## RS31 (Serine/arginine-rich splicing factor RS31), Arabidopsis thaliana

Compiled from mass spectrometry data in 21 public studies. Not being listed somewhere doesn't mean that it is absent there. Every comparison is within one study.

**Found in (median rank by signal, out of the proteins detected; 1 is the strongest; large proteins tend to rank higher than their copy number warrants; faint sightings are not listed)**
- embryo	no. 860 of 1900 (1 study)
- cultured cells	no. 1600 of 4700 (2 studies, 1600 to 1700)
- mature pollen	no. 1700 of 3700 (1 study)
- seedling	no. 2100 of 5800 (7 studies, 1100 to 4100)
- seed	no. 2900 of 7800 (1 study)
- shoot	no. 2600 of 5300 (2 studies, 2300 to 3000)
- whole plant	no. 3300 of 8500 (2 studies, 3300 to 3400)
- root	no. 2600 of 4800 (3 studies, 2500 to 2900)

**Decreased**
- nitrogen starvation vs control with nitrogen [Arabidopsis thaliana Col-0 plants]: 2.2-fold (n=4)
- nitrogen starvation vs control with nitrogen, in atg5 knockout [Arabidopsis thaliana plants]: 3.5-fold (n=4)
- nitrogen starvation vs control with nitrogen, in atg7 knockout [Arabidopsis thaliana plants]: 2.3-fold (n=4)
- nitrogen starvation vs control with nitrogen, in atg8 nine-gene mutant [Arabidopsis thaliana plants]: 2.3-fold (n=4)

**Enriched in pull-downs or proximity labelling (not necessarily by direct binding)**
- UV crosslinked vs non-crosslinked oligo(dT) capture [oligo(dT) RNA interactome capture pull-downs from leaves of mature Arabidopsis thaliana Col-0 plants]: quantified only in UV crosslinked (n=4)
- GBPL3-TurboID-3HA pull-down vs wild-type control pull-down [streptavidin pull-downs from biotin-treated 7-day-old Arabidopsis thaliana seedlings]: quantified only in GBPL3 bait (n=2)
- RSB-TurboID pull-down vs YFP-TurboID control [streptavidin pull-downs from biotin-treated Arabidopsis thaliana seedlings expressing TurboID fusions]: 6.9-fold (n=3)

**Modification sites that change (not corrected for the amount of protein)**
- S191 phosphorylation (P92964): phosphate vs phosphate-starved [Arabidopsis thaliana suspension cell cultures]: quantified only in starved (n=4)